drap1 – Dr1-associated corepressor, Danio rerio

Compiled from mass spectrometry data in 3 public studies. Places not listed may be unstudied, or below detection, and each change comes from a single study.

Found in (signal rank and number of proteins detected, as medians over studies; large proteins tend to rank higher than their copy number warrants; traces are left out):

PAC2 cells | #2200 of 6400 (1 study)
endothelial cells | #1200 of 2000 (1 study)
larval trunk | #3200 of 5700 (1 study)